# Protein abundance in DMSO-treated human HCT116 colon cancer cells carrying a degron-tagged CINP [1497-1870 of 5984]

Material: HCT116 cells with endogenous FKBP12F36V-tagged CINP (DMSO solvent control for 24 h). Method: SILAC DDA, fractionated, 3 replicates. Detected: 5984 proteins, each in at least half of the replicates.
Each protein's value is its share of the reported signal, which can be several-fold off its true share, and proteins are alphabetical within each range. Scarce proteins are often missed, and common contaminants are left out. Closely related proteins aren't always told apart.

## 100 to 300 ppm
ATP-binding cassette sub-family F member 2 (ABCF2); Putative protein-lysine deacylase ABHD14B (ABHD14B); Acyl-coenzyme A thioesterase 13 (ACOT13); Low molecular weight phosphotyrosine protein phosphatase (ACP1); Proteasomal ubiquitin receptor ADRM1 (ADRM1); Adenylosuccinate synthetase isozyme 2 (ADSS2); Glycogen debranching enzyme (AGL); Protein ELYS (AHCTF1); A-kinase anchor protein 8-like (AKAP8L); AP-2 complex subunit alpha-2 (AP2A2); AP-2 complex subunit sigma (AP2S1); AP-3 complex subunit sigma-1 (AP3S1); ADP-ribosylation factor 4 (ARF4); ADP-ribosylation factor 5 (ARF5); Arfaptin-1 (ARFIP1); Rho GTPase-activating protein 1 (ARHGAP1); Rho guanine nucleotide exchange factor 7 (ARHGEF7); Histone chaperone ASF1B (ASF1B); ATP synthase F(1) complex subunit delta, mitochondrial (ATP5F1D).
ATP synthase F(0) complex subunit e, mitochondrial (ATP5ME); BAG family molecular chaperone regulator 2 (BAG2); BRCA2 and CDKN1A-interacting protein (BCCIP); Bleomycin hydrolase (BLMH); BolA-like protein 3 (BOLA3); Transcription factor BTF3 (BTF3); Mitotic checkpoint protein BUB3 (BUB3); Calcium-regulated heat-stable protein 1 (CARHSP1); Catalase (CAT); Chromobox protein homolog 1 (CBX1); Coiled-coil domain-containing protein 6 (CCDC6); Cadherin-3 (CDH3); Charged multivesicular body protein 1A (CHMP1A); CDGSH iron-sulfur domain-containing protein 1 (CISD1); CDGSH iron-sulfur domain-containing protein 2 (CISD2); CLIP-associating protein 1 (CLASP1); Methylosome subunit pICln (CLNS1A); ATP-dependent Clp protease proteolytic subunit, mitochondrial (CLPP); Putative lipid scramblase CLPTM1 (CLPTM1).
Carboxymethylenebutenolidase homolog (CMBL); Protein CMSS1 (CMSS1); Catechol O-methyltransferase (COMT); Coatomer subunit gamma-2 (COPG2); COP9 signalosome complex subunit 3 (COPS3); COP9 signalosome complex subunit 8 (COPS8); Coatomer subunit zeta-1 (COPZ1); 2-methoxy-6-polyprenyl-1,4-benzoquinol methylase, mitochondrial (COQ5); Cytochrome c oxidase subunit 5B, mitochondrial (COX5B); Cytochrome c oxidase subunit 6B1 (COX6B1); Cytochrome c oxidase subunit 7A2, mitochondrial (COX7A2); Copine-1 (CPNE1); Carnitine O-palmitoyltransferase 2, mitochondrial (CPT2); Crk-like protein (CRKL); Quinone oxidoreductase (CRYZ); Cleavage stimulation factor subunit 1 (CSTF1); C-terminal-binding protein 1 (CTBP1); Beta-catenin-like protein 1 (CTNNBL1); Cathepsin Z (CTSZ).
Cullin-1 (CUL1); Cytochrome c (CYCS); Aspartate--tRNA ligase, mitochondrial (DARS2); DAZ-associated protein 1 (DAZAP1); Acyl-CoA-binding protein (DBI); DDB1- and CUL4-associated factor 13 (DCAF13); DNA methyltransferase 1-associated protein 1 (DMAP1); Dynein axonemal assembly factor 5 (DNAAF5); DnaJ homolog subfamily C member 1 (DNAJC1); 5-hydroxymethyl-dUMP N-hydrolase (DNPH1); Dihydropyrimidinase-related protein 3 (DPYSL3); Dual specificity protein phosphatase 23 (DUSP23); Dynein light chain 2, cytoplasmic (DYNLL2); Delta(3,5)-Delta(2,4)-dienoyl-CoA isomerase, mitochondrial (ECH1); Early endosome antigen 1 (EEA1); Epidermal growth factor receptor (EGFR); Eukaryotic translation initiation factor 1 (EIF1); Eukaryotic translation initiation factor 1A, X-chromosomal (EIF1AX/EIF1AY); Eukaryotic translation initiation factor 3 subunit J (EIF3J).
Elongator complex protein 5 (ELP5); ER membrane protein complex subunit 1 (EMC1); Gamma-enolase (ENO2); Enolase-phosphatase E1 (ENOPH1); Epithelial cell adhesion molecule (EPCAM); ELKS/Rab6-interacting/CAST family member 1 (ERC1); ERO1-like protein alpha (ERO1A); Exocyst complex component 7 (EXOC7); Exosome complex component RRP40 (EXOSC3); Protein FAM83H (FAM83H); Protein flightless-1 homolog (FLII); Flotillin-2 (FLOT2); Fibronectin type III and SPRY domain-containing protein 1 (FSD1); UDP-glucose 4-epimerase (GALE); H/ACA ribonucleoprotein complex subunit 1 (GAR1); Transcriptional repressor p66-alpha (GATAD2A); Glutaminase kidney isoform, mitochondrial (GLS); Guanine nucleotide-binding protein subunit alpha-13 (GNA13); Guanine nucleotide-binding protein G(I)/G(S)/G(T) subunit beta-1 (GNB1).
N-acetylglucosamine-6-sulfatase (GNS); Golgin subfamily A member 3 (GOLGA3); Golgi-associated PDZ and coiled-coil motif-containing protein (GOPC); Golgi reassembly-stacking protein 2 (GORASP2); Transcription initiation factor IIB (GTF2B); HBS1-like protein (HBS1L); Haloacid dehalogenase-like hydrolase domain-containing protein 3 (HDHD3); 3-hydroxyisobutyryl-CoA hydrolase, mitochondrial (HIBCH); Heterogeneous nuclear ribonucleoprotein L-like (HNRNPLL); Very-long-chain 3-oxoacyl-CoA reductase (HSD17B12); Huntingtin-interacting protein K (HYPK); NF-kappa-B essential modulator (IKBKG); Importin-9 (IPO9); Interferon regulatory factor 2-binding protein 2 (IRF2BP2); Alpha-ketoglutarate dehydrogenase component 4 (KGD4); Importin subunit alpha-5 (KPNA1); Importin subunit alpha-3 (KPNA4); Ladinin-1 (LAD1); Inner nuclear membrane protein Man1 (LEMD3).
DNA ligase 1 (LIG1); DNA ligase 3 (LIG3); U6 snRNA-associated Sm-like protein LSm8 (LSM8); Protein LTV1 homolog (LTV1); Luc7-like protein 3 (LUC7L3); Protein mago nashi homolog (MAGOH); Microtubule-associated protein (MAPT); Muscleblind-like protein 1 (MBNL1); NADP-dependent malic enzyme (ME1); Mannosyl-oligosaccharide glucosidase (MOGS); Helicase MOV-10 (MOV10); Myosin phosphatase Rho-interacting protein (MPRIP); Large ribosomal subunit protein uL15m (MRPL15); Large ribosomal subunit protein mL39 (MRPL39); Large ribosomal subunit protein mL40 (MRPL40); Large ribosomal subunit protein mL48 (MRPL48); Small ribosomal subunit protein bS16m (MRPS16); Small ribosomal subunit protein uS5m (MRPS5); Serine/threonine-protein kinase mTOR (MTOR).
Condensin complex subunit 1 (NCAPD2); Nck-associated protein 1 (NCKAP1); Protein NDRG3 (NDRG3); NADH dehydrogenase [ubiquinone] 1 alpha subcomplex subunit 13 (NDUFA13); Cytochrome c oxidase subunit NDUFA4 (NDUFA4); NADH dehydrogenase [ubiquinone] 1 alpha subcomplex subunit 5 (NDUFA5); NADH dehydrogenase [ubiquinone] 1 alpha subcomplex subunit 7 (NDUFA7); Acyl carrier protein, mitochondrial (NDUFAB1); Complex I intermediate-associated protein 30, mitochondrial (NDUFAF1); NADH dehydrogenase [ubiquinone] 1 alpha subcomplex assembly factor 3 (NDUFAF3); NADH dehydrogenase [ubiquinone] 1 beta subcomplex subunit 10 (NDUFB10); Negative elongation factor B (NELFB); Negative elongation factor E (NELFE); H/ACA ribonucleoprotein complex subunit 2 (NHP2); NIF3-like protein 1 (NIF3L1); Glycylpeptide N-tetradecanoyltransferase 1 (NMT1); Nucleolar protein 6 (NOL6); Nardilysin (NRDC); 5'(3')-deoxyribonucleotidase, cytosolic type (NT5C).
5'-nucleotidase domain-containing protein 1 (NT5DC1); N-terminal Xaa-Pro-Lys N-methyltransferase 1 (NTMT1); NudC domain-containing protein 1 (NUDCD1); Diphosphoinositol polyphosphate phosphohydrolase NUDT4B (NUDT4B); Nuclear pore complex protein Nup107 (NUP107); Nucleoporin p54 (NUP54); Nuclear RNA export factor 1 (NXF1); Nucleoredoxin (NXN); UDP-N-acetylglucosamine--peptide N-acetylglucosaminyltransferase 110 kDa subunit (OGT); Origin recognition complex subunit 2 (ORC2); Oxysterol-binding protein 1 (OSBP); Succinyl-CoA:3-ketoacid coenzyme A transferase 1, mitochondrial (OXCT1); Protein mono-ADP-ribosyltransferase PARP4 (PARP4); Pterin-4-alpha-carbinolamine dehydratase (PCBD1); Pericentriolar material 1 (PCM1); PEST proteolytic signal-containing nuclear protein (PCNP); Programmed cell death protein 10 (PDCD10); Pyridoxal kinase (PDXK); Xaa-Pro dipeptidase (PEPD).
Prefoldin subunit 4 (PFDN4); Glycerol-3-phosphate phosphatase (PGP); 14 kDa phosphohistidine phosphatase (PHPT1); Pirin (PIR); Protein PML (PML); DNA-directed RNA polymerase, mitochondrial (POLRMT); Peptidyl-prolyl cis-trans isomerase-like 4 (PPIL4); Serine/threonine-protein phosphatase PP1-gamma catalytic subunit (PPP1CC); RelA-associated inhibitor (PPP1R13L); Protein phosphatase 1 regulatory subunit 7 (PPP1R7); Nuclear inhibitor of protein phosphatase 1 (PPP1R8); Serine/threonine-protein phosphatase 2A catalytic subunit beta isoform (PPP2CB); Serine/threonine-protein phosphatase 6 regulatory subunit 3 (PPP6R3); Proteasome subunit beta type-2 (PSMB2); Phosphoserine phosphatase (PSPH); Putative peptidyl-tRNA hydrolase PTRHD1 (PTRHD1); Pyrroline-5-carboxylate reductase 2 (PYCR2); Ras-related protein Rab-21 (RAB21); Ras-related protein Rab-8A (RAB8A).
mRNA export factor RAE1 (RAE1); Ran-binding protein 3 (RANBP3); Rap1 GTPase-GDP dissociation stimulator 1 (RAP1GDS1); Ribonucleoprotein PTB-binding 1 (RAVER1); RNA-binding protein 15 (RBM15); RNA-binding protein 3 (RBM3); RNA-binding protein 34 (RBM34); RalBP1-associated Eps domain-containing protein 1 (REPS1); Regulator of G-protein signaling 10 (RGS10); Rho-related GTP-binding protein RhoG (RHOG); RAD50-interacting protein 1 (RINT1); Ribosome production factor 1 (RPF1); Ribosomal protein eL22-like (RPL22L1); Ribosomal protein S6 kinase alpha-1 (RPS6KA1); Ribonucleoside-diphosphate reductase large subunit (RRM1); RRP15-like protein (RRP15); RUN and FYVE domain-containing protein 1 (RUFY1); Protein S100-A13 (S100A13); Small COPII coat GTPase SAR1A (SAR1A).
Splicing factor, arginine/serine-rich 19 (SCAF1); SR-related and CTD-associated factor 4 (SCAF4); Protein SCO1 homolog, mitochondrial (SCO1); N-terminal kinase-like protein (SCYL1); Vesicle-trafficking protein SEC22b (SEC22B); Protein transport protein Sec23A (SEC23A); Protein transport protein Sec23B (SEC23B); Protein transport protein Sec61 subunit alpha isoform 1 (SEC61A1); Splicing factor 3A subunit 2 (SF3A2); Splicing factor 3B subunit 5 (SF3B5); Sideroflexin-3 (SFXN3); Paired amphipathic helix protein Sin3a (SIN3A); Solute carrier family 12 member 2 (SLC12A2); Mitochondrial glutamate carrier 1 (SLC25A22); ADP/ATP translocase 3 (SLC25A6); Small acidic protein (SMAP); Structural maintenance of chromosomes protein 4 (SMC4); Structural maintenance of chromosomes flexible hinge domain-containing protein 1 (SMCHD1); Survival of motor neuron-related-splicing factor 30 (SMNDC1).
Spermine synthase (SMS); U5 small nuclear ribonucleoprotein 40 kDa protein (SNRNP40); Sorting nexin-1 (SNX1); Serine palmitoyltransferase 1 (SPTLC1); Sorcin (SRI); Signal recognition particle subunit SRP54 (SRP54); Signal recognition particle receptor subunit alpha (SRPRA); Serine/arginine-rich splicing factor 6 (SRSF6); Translocon-associated protein subunit delta (SSR4); Striatin (STRN); Striatin-3 (STRN3); Dolichyl-diphosphooligosaccharide--protein glycosyltransferase subunit STT3A (STT3A); Small ubiquitin-related modifier 1 (SUMO1); F-box-like/WD repeat-containing protein TBL1XR1 (TBL1XR1); Ribosome quality control complex subunit TCF25 (TCF25); Telomeric repeat-binding factor 2 (TERF2); Testis-expressed protein 10 (TEX10); Transmembrane protein 43 (TMEM43); Mitochondrial import receptor subunit TOM22 homolog (TOMM22).
Torsin-1A-interacting protein 1 (TOR1AIP1); Targeting protein for Xklp2 (TPX2); TRIO and F-actin-binding protein (TRIOBP); Cdc42-interacting protein 4 (TRIP10); E3 ubiquitin-protein ligase (TRIP12); Thyroid receptor-interacting protein 6 (TRIP6); Tubulin alpha-1C chain (TUBA1C); Tubulin gamma-1 chain (TUBG1/TUBG2); Thioredoxin domain-containing protein 12 (TXNDC12); (E3-independent) E2 ubiquitin-conjugating enzyme (UBE2O); E3 ubiquitin-protein ligase UBR5 (UBR5); UBX domain-containing protein 1 (UBXN1); UBX domain-containing protein 7 (UBXN7); Ubiquitin carboxyl-terminal hydrolase (UCHL5); Cytochrome b-c1 complex subunit 8 (UQCRQ); Ubiquitin carboxyl-terminal hydrolase 15 (USP15); Small subunit processome component 20 homolog (UTP20); U3 small nucleolar RNA-associated protein 4 homolog (UTP4); Prefoldin subunit 3 (VBP1).
Deubiquitinating protein VCPIP1 (VCPIP1); Vesicle transport through interaction with t-SNAREs homolog 1B (VTI1B); WW domain-binding protein 11 (WBP11); Ribosome biogenesis protein WDR12 (WDR12); WD repeat-containing protein 18 (WDR18); WD repeat-containing protein 3 (WDR3); WD repeat-containing protein 44 (WDR44); Methylosome protein WDR77 (WDR77); Tyrosine--tRNA ligase, mitochondrial (YARS2); Y-box-binding protein 3 (YBX3); YTH domain-containing family protein 3 (YTHDF3); Zinc finger RNA-binding protein (ZFR); CAAX prenyl protease 1 homolog (ZMPSTE24); Zinc-regulated GTPase metalloprotein activator 1A (ZNG1A/ZNG1B); Zinc finger Ran-binding domain-containing protein 2 (ZRANB2).

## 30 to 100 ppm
Aladin (AAAS); Acylglycerol kinase, mitochondrial (AGK); Aldo-keto reductase family 1 member B1 (AKR1B1); AT-rich interactive domain-containing protein 1A (ARID1A); ADP-ribosylation factor-like protein 6-interacting protein 4 (ARL6IP4); Plasma membrane calcium-transporting ATPase 1 (ATP2B1); F-actin-capping protein subunit alpha-2 (CAPZA2); Caveolin-1 (CAV1); Chromosome transmission fidelity protein 18 homolog (CHTF18); Cytosolic iron-sulfur assembly component 2B (CIAO2B); Chloride intracellular channel protein 3 (CLIC3); Cystathionine gamma-lyase (CTH); Dystroglycan 1 (DAG1); DNA damage-binding protein 2 (DDB2); Probable ATP-dependent RNA helicase DDX10 (DDX10); ATP-dependent DNA helicase DDX31 (DDX31); Probable ATP-dependent RNA helicase DDX52 (DDX52); Dedicator of cytokinesis protein 5 (DOCK5); Enhancer of mRNA-decapping protein 3 (EDC3); ER membrane protein complex subunit 2 (EMC2); Epidermal growth factor receptor substrate 15-like 1 (EPS15L1); 3'-5' exoribonuclease 1 (ERI1); Protocadherin Fat 1 (FAT1); Fermitin family homolog 1 (FERMT1); Flotillin-1 (FLOT1); Ferritin light chain (FTL); Guanine nucleotide-binding protein G(I)/G(S)/G(O) subunit gamma-12 (GNG12).
Glucosamine-6-phosphate deaminase 1 (GNPDA1); Protein HEXIM1 (HEXIM1); 3-hydroxyisobutyrate dehydrogenase, mitochondrial (HIBADH); 2-hydroxyacyl-CoA lyase 2 (ILVBL); Isochorismatase domain-containing protein 1 (ISOC1); Uncharacterized protein KIAA1671 (KIAA1671); Lysosome-associated membrane glycoprotein 1 (LAMP1); Large subunit GTPase 1 homolog (LSG1); U6 snRNA-associated Sm-like protein LSm3 (LSM3); Mitogen-activated protein kinase 14 (MAPK14); Malonyl-CoA-acyl carrier protein transacylase, mitochondrial (MCAT); Large ribosomal subunit protein uL13m (MRPL13); Large ribosomal subunit protein uL16m (MRPL16); Large ribosomal subunit protein mL38 (MRPL38); Large ribosomal subunit protein mL46 (MRPL46); Large ribosomal subunit protein mL63 (MRPL57); Small ribosomal subunit protein bS6m (MRPS6); Metaxin-1 (MTX1); Condensin complex subunit 2 (NCAPH); Nuclear receptor coactivator 5 (NCOA5); Negative elongation factor A (NELFA); Negative elongation factor C/D (NELFCD); Deaminated glutathione amidase (NIT1); NF-kappa-B-repressing factor (NKRF); Nucleolar protein 16 (NOP16); Nuclear pore complex protein Nup160 (NUP160); Nuclear pore complex protein Nup214 (NUP214).
Nuclear pore complex protein Nup50 (NUP50); Origin recognition complex subunit 4 (ORC4); Oxysterol-binding protein-related protein 8 (OSBPL8); [Pyruvate dehydrogenase (acetyl-transferring)] kinase isozyme 2, mitochondrial (PDK2); Membrane-associated progesterone receptor component 2 (PGRMC2); Serine/threonine-protein phosphatase 4 regulatory subunit 2 (PPP4R2); Interferon-inducible double-stranded RNA-dependent protein kinase activator A (PRKRA); Dihydropteridine reductase (QDPR); Ras-related protein Rab-2A (RAB2A); Ras-related protein Rap-2b (RAP2B); 2-iminobutanoate/2-iminopropanoate deaminase (RIDA); Replication protein A 32 kDa subunit (RPA2); Ribulose-phosphate 3-epimerase (RPE); Protein S100-A10 (S100A10); Selenocysteine lyase (SCLY); NAD-dependent protein deacetylase sirtuin-7 (SIRT7); SWI/SNF-related matrix-associated actin-dependent regulator of chromatin subfamily E member 1 (SMARCE1); Signal recognition particle receptor subunit beta (SRPRB); STE20/SPS1-related proline-alanine-rich protein kinase (STK39); Syntaxin-7 (STX7); Succinate--CoA ligase [ADP-forming] subunit beta, mitochondrial (SUCLA2); Sulfotransferase 1A4 (SULT1A4/SULT1A3); Deoxyribonuclease TATDN1 (TATDN1); Terminal nucleotidyltransferase 4B (TENT4B); Nucleolysin TIAR (TIAL1); Translation machinery-associated protein 16 (TMA16); Tripeptidyl-peptidase 1 (TPP1).
E3 ubiquitin-protein ligase TRIM4 (TRIM4); Elongation factor Ts, mitochondrial (TSFM); Tetratricopeptide repeat protein 1 (TTC1); NEDD8-activating enzyme E1 catalytic subunit (UBA3); UTP--glucose-1-phosphate uridylyltransferase (UGP2); Uroporphyrinogen decarboxylase (UROD); Vacuolar protein sorting-associated protein 29 (VPS29); Vacuolar protein sorting-associated protein VTA1 homolog (VTA1); WD repeat-containing protein 74 (WDR74); ATPase WRNIP1 (WRNIP1); Zinc finger CCCH domain-containing protein 11A (ZC3H11A); Cytoplasmic 60S subunit biogenesis factor ZNF622 (ZNF622).